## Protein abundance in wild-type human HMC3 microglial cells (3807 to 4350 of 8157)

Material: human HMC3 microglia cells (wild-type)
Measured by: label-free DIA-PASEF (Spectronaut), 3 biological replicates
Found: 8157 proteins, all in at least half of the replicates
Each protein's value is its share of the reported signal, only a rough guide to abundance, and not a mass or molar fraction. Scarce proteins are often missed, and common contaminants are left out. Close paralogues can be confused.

TM9SF4: 35 ppm; CPA4: 35 ppm; RBM3: 35 ppm; SACS: 35 ppm; RPTOR: 35 ppm; E7ERS3 (cDNA FLJ61387, highly similar to Homo sapiens conserved nuclear protein NHN1 (NHN1), mRNA): 35 ppm; SIRT1: 35 ppm; MRPS17: 35 ppm; DLGAP4: 35 ppm; MADD: 35 ppm; PIP4K2B: 35 ppm; MAP1S: 35 ppm; CTDP1: 35 ppm; FARP1: 35 ppm; CENPX: 35 ppm; DIP2B: 35 ppm; GOLPH3L: 35 ppm; KIF3A: 35 ppm; Q9H3B0 (PRO2051): 35 ppm; MAN2A1: 35 ppm; BZW2: 35 ppm; CFAP298: 35 ppm; POLR1G: 35 ppm; POLR2G: 34 ppm; FOSL2: 34 ppm; TLK2: 34 ppm; TBCEL: 34 ppm.
QTRT1: 34 ppm; ZNF830: 34 ppm; NENF: 34 ppm; RAB4A: 34 ppm; SAP30: 34 ppm; DVL2: 34 ppm; WASL: 34 ppm; PANX1: 34 ppm; EML3: 34 ppm; PYGM: 34 ppm; SPTY2D1: 34 ppm; CHUK: 34 ppm; ABHD12: 34 ppm; IK: 34 ppm; F11R: 34 ppm; COMMD6: 34 ppm; GFPT2: 34 ppm; SDE2: 34 ppm; PURB: 34 ppm; LANCL1: 34 ppm; COG2: 34 ppm; SNF8: 34 ppm; DECR2: 34 ppm; GRK6: 34 ppm; PIK3C3: 34 ppm; ARRB2: 34 ppm; SPART: 34 ppm.
SQLE: 34 ppm; FNDC3A: 34 ppm; GLG1: 34 ppm; MED27: 34 ppm; MAGED1: 34 ppm; MGAT1: 34 ppm; CDK9: 34 ppm; RPUSD4: 34 ppm; BCAR3: 34 ppm; TMEM33: 34 ppm; LARP4B: 34 ppm; TDP1: 34 ppm; SMC5: 34 ppm; MBNL2: 34 ppm; TBC1D13: 34 ppm; METTL16: 34 ppm; MASTL: 34 ppm; AFG2B: 34 ppm; POLR1E: 34 ppm; ATG4B: 34 ppm; FDX1: 34 ppm; GLRX5: 34 ppm; CFAP36: 34 ppm; HIP1: 34 ppm; NCK1: 34 ppm; ARMC6: 34 ppm; LANCL2: 34 ppm.
MRTFB: 34 ppm; GPATCH11: 34 ppm; KIF14: 34 ppm; ACTR5: 34 ppm; MOB3A: 33 ppm; JUN: 33 ppm; PUM1: 33 ppm; DHX57: 33 ppm; GLE1: 33 ppm; HSD17B12: 33 ppm; NUCKS1: 33 ppm; SYNJ2BP-COX16: 33 ppm; SAP130: 33 ppm; TTC5: 33 ppm; MAGOH: 33 ppm; DYNC2H1: 33 ppm; COL6A1: 33 ppm; HDGFL3: 33 ppm; LAMTOR2: 33 ppm; DCUN1D5: 33 ppm; TERF2IP: 33 ppm; CMSS1: 33 ppm; POLE3: 33 ppm; TRIM24: 33 ppm; DGCR8: 33 ppm; TP53RK: 33 ppm; HERC2: 33 ppm.
ZZEF1: 33 ppm; MOSPD2: 33 ppm; SNX33: 33 ppm; GTF2B: 33 ppm; TBC1D9B: 33 ppm; IKBKB: 33 ppm; CDS2: 33 ppm; SRC: 33 ppm; UBR1: 33 ppm; AFAP1L2: 33 ppm; CTU2: 33 ppm; EXOC1: 33 ppm; STX16: 33 ppm; WDR55: 33 ppm; ELOVL5: 33 ppm; MRPS11: 33 ppm; STAT6: 33 ppm; EXD2: 33 ppm; NDUFB5: 33 ppm; LDLRAP1: 33 ppm; VPS36: 33 ppm; ATXN3: 33 ppm; NAV1: 33 ppm; PRKAG1: 33 ppm; RANBP6: 33 ppm; DENND4C: 33 ppm; NFKB2: 33 ppm.
BAZ2A: 33 ppm; EDIL3: 33 ppm; EIF4ENIF1: 33 ppm; CDC16: 33 ppm; TMEM65: 33 ppm; MPG: 33 ppm; PPDPF: 33 ppm; UQCRQ: 33 ppm; MRPS25: 33 ppm; LRRFIP2: 33 ppm; B4DRD7 (cDNA FLJ54752, highly similar to Poly(rC)-binding protein 2): 33 ppm; FCHSD1: 33 ppm; EGLN1: 33 ppm; DHX35: 33 ppm; SMARCA1: 33 ppm; CAMK2D: 33 ppm; DCAF16: 33 ppm; MBOAT2: 33 ppm; AGPAT1: 33 ppm; DGUOK: 33 ppm; TFE3: 33 ppm; LYSMD2: 33 ppm; ERCC4: 33 ppm; UBE2Q1: 33 ppm; TMF1: 33 ppm; GGCX: 33 ppm; LRSAM1: 33 ppm.
B4DYZ1 (ATP-dependent RNA helicase): 33 ppm; FARS2: 33 ppm; EMC9: 33 ppm; DKFZp451C205: 33 ppm; PLA2G15: 33 ppm; PHF10: 32 ppm; RUFY2: 32 ppm; SLC4A7: 32 ppm; CNN1: 32 ppm; SPG11: 32 ppm; OIP5: 32 ppm; CYB5R1: 32 ppm; DNAJC11: 32 ppm; RAF1: 32 ppm; VWA1: 32 ppm; DIP2A: 32 ppm; VPS50: 32 ppm; TRPC4AP: 32 ppm; LOXL2: 32 ppm; ZNF507: 32 ppm; HOMER3: 32 ppm; COX20: 32 ppm; STRN4: 32 ppm; KIRREL1: 32 ppm; ARHGAP35: 32 ppm; IFIT3: 32 ppm; PANK2: 32 ppm.
MTMR6: 32 ppm; TNS3: 32 ppm; RAD18: 32 ppm; IST1: 32 ppm; WDR45B: 32 ppm; EIF2AK4: 32 ppm; UBAC2: 32 ppm; CACUL1: 32 ppm; PNPLA8: 32 ppm; TRAPPC5: 32 ppm; COG1: 32 ppm; TLE1: 32 ppm; MED22: 32 ppm; TBC1D5: 32 ppm; ANKRD52: 32 ppm; STX6: 32 ppm; MIPEP: 32 ppm; CISD1: 32 ppm; ABI2: 32 ppm; ARL6IP1: 32 ppm; ARL15: 32 ppm; MED21: 32 ppm; BBX: 32 ppm; FRMD8: 32 ppm; GXYLT1: 32 ppm; ZDHHC5: 32 ppm; IVNS1ABP: 32 ppm.
SOAT1: 32 ppm; KLC4: 32 ppm; EHBP1L1: 32 ppm; CHEK2: 32 ppm; MICAL2: 32 ppm; NOL8: 32 ppm; PRXL2B: 32 ppm; ATG2A: 32 ppm; VPS26B: 32 ppm; PRPF38A: 32 ppm; RCOR3: 32 ppm; LRRC41: 32 ppm; PARD3: 31 ppm; TBP: 31 ppm; QTRT2: 31 ppm; KDM3A: 31 ppm; ARRB1: 31 ppm; MTX3: 31 ppm; WDR48: 31 ppm; YTHDF1: 31 ppm; TAP2: 31 ppm; CEP250: 31 ppm; FLCN: 31 ppm; CLPTM1: 31 ppm; CMTM6: 31 ppm; TOX4: 31 ppm; RSL24D1: 31 ppm.
RAD51AP1: 31 ppm; TXNIP: 31 ppm; PHF3: 31 ppm; SAMD9: 31 ppm; SLC27A4: 31 ppm; DCTN6: 31 ppm; MAPK8: 31 ppm; RBM45: 31 ppm; ASB6: 31 ppm; VPS8: 31 ppm; ATF7IP: 31 ppm; MAFF: 31 ppm; PCNT: 31 ppm; SLC12A4: 31 ppm; TENT4B: 31 ppm; MZT1: 31 ppm; RAPGEF6: 31 ppm; CCDC12: 31 ppm; EZH2: 31 ppm; TP53BP2: 31 ppm; ATP6V0A1: 31 ppm; PPOX: 31 ppm; BCKDHB: 31 ppm; KCTD10: 31 ppm; CC2D1A: 31 ppm; NIPBL: 31 ppm; ARL2BP: 31 ppm.
HPS5: 31 ppm; CDKN1A: 31 ppm; HELZ2: 31 ppm; NEK7: 31 ppm; PUM2: 31 ppm; RIOK2: 31 ppm; FBXL12: 31 ppm; AKT2: 31 ppm; PRRC2B: 31 ppm; BSDC1: 31 ppm; CENPH: 31 ppm; SRSF6: 31 ppm; LCLAT1: 30 ppm; TRUB1: 30 ppm; OPHN1: 30 ppm; ABRAXAS2: 30 ppm; BCL10: 30 ppm; FIGNL1: 30 ppm; ZBTB2: 30 ppm; ZNF512B: 30 ppm; PPP4R3B: 30 ppm; RAD51: 30 ppm; DENND10: 30 ppm; BOD1L1: 30 ppm; PPCDC: 30 ppm; AKTIP: 30 ppm; ELF2: 30 ppm.
ALDH1L2: 30 ppm; MTX1: 30 ppm; SLC25A22: 30 ppm; INTS7: 30 ppm; GEMIN6: 30 ppm; HAUS7: 30 ppm; FIBP: 30 ppm; EMSY: 30 ppm; WDR76: 30 ppm; HAUS5: 30 ppm; MRPL14: 30 ppm; DNPH1: 30 ppm; RNF169: 30 ppm; MED25: 30 ppm; SELENOO: 30 ppm; POLR3B: 30 ppm; PPP6R1: 30 ppm; MED30: 30 ppm; ARAF: 30 ppm; CFAP20: 30 ppm; CNOT11: 30 ppm; RAD23A: 30 ppm; REEP5: 30 ppm; GGA1: 30 ppm; GATD3: 30 ppm; FOXK2: 30 ppm; ZMAT2: 30 ppm.
NOB1: 30 ppm; ARPP19: 30 ppm; THUMPD3: 30 ppm; B4GAT1: 30 ppm; RIOK1: 30 ppm; VPS13B: 30 ppm; NDUFA7: 30 ppm; THTPA: 30 ppm; GALNT7: 30 ppm; UBR3: 30 ppm; FSD1: 30 ppm; MED20: 30 ppm; MAP7D3: 30 ppm; TUSC2: 30 ppm; NDUFS6: 30 ppm; TADA1: 30 ppm; TBC1D2: 30 ppm; TEX2: 30 ppm; SYNJ1: 30 ppm; MRPL52: 30 ppm; NCOA3: 30 ppm; KLHDC4: 30 ppm; INO80E: 30 ppm; FECH: 30 ppm; KIFC3: 30 ppm; SBF1: 30 ppm; PKP4: 30 ppm.
PTPN2: 30 ppm; XRCC1: 30 ppm; TRNT1: 30 ppm; PXK: 30 ppm; NDUFAF7: 30 ppm; NVL: 30 ppm; CAVIN3: 30 ppm; WRN: 29 ppm; SLC25A32: 29 ppm; NPTN: 29 ppm; PAXIP1: 29 ppm; GDAP1: 29 ppm; ACSS1: 29 ppm; SMYD3: 29 ppm; IRS1: 29 ppm; TIMM10: 29 ppm; PHF14: 29 ppm; TMA16: 29 ppm; SCO1: 29 ppm; KIAA1267: 29 ppm; AMDHD2: 29 ppm; ZNF462: 29 ppm; SNX12: 29 ppm; CHM: 29 ppm; SMAD3: 29 ppm; MID1: 29 ppm; STRIP1: 29 ppm.
CDH13: 29 ppm; KEAP1: 29 ppm; UNK: 29 ppm; KCT2: 29 ppm; ZDHHC13: 29 ppm; ISOC2: 29 ppm; TRPT1: 29 ppm; LRRC8E: 29 ppm; DERL1: 29 ppm; MYL6B: 29 ppm; CTIF: 29 ppm; INTS12: 29 ppm; MPZL1: 29 ppm; CUX1: 29 ppm; AGO1: 29 ppm; TOE1: 29 ppm; PTTG1IP: 29 ppm; DHRS4: 29 ppm; AVEN: 29 ppm; RARS2: 29 ppm; ARHGEF28: 29 ppm; PRNP: 29 ppm; PDE4DIP: 29 ppm; CYGB: 29 ppm; CYBC1: 29 ppm; OPTN: 29 ppm; GPAT4: 29 ppm.
RASSF7: 29 ppm; TBC1D10A: 29 ppm; CUTC: 29 ppm; WDR41: 29 ppm; SREBF2: 29 ppm; SLC35A2: 29 ppm; NFYB: 29 ppm; PDCD10: 29 ppm; CRADD: 29 ppm; SPICE1: 29 ppm; FUOM: 29 ppm; TENM2: 29 ppm; RAB6B: 29 ppm; MICAL1: 29 ppm; HPS6: 29 ppm; LPIN3: 29 ppm; OBI1: 29 ppm; DHODH: 29 ppm; CYTH1: 29 ppm; NUP210: 29 ppm; TRAPPC12: 29 ppm; MKLN1: 29 ppm; PTMS: 29 ppm; MMP14: 29 ppm; POLK: 29 ppm; NAA30: 29 ppm; GOLIM4: 29 ppm.
PNKP: 29 ppm; RANBP10: 29 ppm; FAT1: 29 ppm; TBK1: 29 ppm; TRIOBP: 29 ppm; ISCA2: 29 ppm; WDR54: 29 ppm; HDDC2: 29 ppm; THADA: 29 ppm; MRPS15: 29 ppm; MTRR: 29 ppm; LRRC42: 29 ppm; ARL6IP5: 29 ppm; MLLT1: 29 ppm; GCLC: 28 ppm; HIF1AN: 28 ppm; USP34: 28 ppm; DENND5A: 28 ppm; TNS1: 28 ppm; NEK9: 28 ppm; ZNG1A: 28 ppm; GPN3: 28 ppm; UBTD2: 28 ppm; LZTFL1: 28 ppm; PAIP2: 28 ppm; ITSN1: 28 ppm; MT1X: 28 ppm.
NDUFAF4: 28 ppm; USP8: 28 ppm; VASN: 28 ppm; CD109: 28 ppm; EXT2: 28 ppm; GUF1: 28 ppm; LPGAT1: 28 ppm; CCDC9B: 28 ppm; THG1L: 28 ppm; NSD3: 28 ppm; RAB9A: 28 ppm; SMYD5: 28 ppm; TBC1D24: 28 ppm; ZC3H7A: 28 ppm; SUPT4H1: 28 ppm; TCIRG1: 28 ppm; KIAA2013: 28 ppm; CETN2: 28 ppm; ITM2C: 28 ppm; WARS2: 28 ppm; VCAN: 28 ppm; BRD9: 28 ppm; GEMIN7: 28 ppm; SIK2: 28 ppm; PHIP: 28 ppm; APLP2: 28 ppm; TDP2: 28 ppm.
MFF: 28 ppm; MTMR3: 28 ppm; SHFL: 28 ppm; TRIM47: 28 ppm; DYNC2I2: 28 ppm; SETD1A: 28 ppm; BAD: 28 ppm; NEMF: 28 ppm; PYGO2: 28 ppm; MTMR9: 28 ppm; NDC80: 28 ppm; ARL6IP4: 28 ppm; CPD: 28 ppm; SMG8: 28 ppm; ME1: 28 ppm; ARMC5: 28 ppm; NHSL3: 28 ppm; INTS4: 28 ppm; NME7: 28 ppm; MTFR1: 28 ppm; MED13: 28 ppm; MED8: 28 ppm; ATG9A: 28 ppm; TOR1A: 28 ppm; CALCOCO2: 28 ppm; NXT1: 28 ppm; CYB5A: 28 ppm.
MALT1: 28 ppm; RALBP1: 28 ppm; TRIM5: 28 ppm; NFYC: 28 ppm; TRAM1: 28 ppm; IFT20: 27 ppm; MKRN2: 27 ppm; ANKZF1: 27 ppm; CNOT4: 27 ppm; UTP23: 27 ppm; RICTOR: 27 ppm; RPF1: 27 ppm; RINT1: 27 ppm; HLA-E: 27 ppm; GID4: 27 ppm; CRYZL1: 27 ppm; B7ZAJ8 (Distal membrane-arm assembly complex protein 2): 27 ppm; MB21D2: 27 ppm; SENP6: 27 ppm; GLCE: 27 ppm; DPH6: 27 ppm; SURF1: 27 ppm; WDR89: 27 ppm; ING2: 27 ppm; BOD1: 27 ppm; PAXBP1: 27 ppm; NEPRO: 27 ppm.
DLC1: 27 ppm; PBRM1: 27 ppm; NADSYN1: 27 ppm; NUP42: 27 ppm.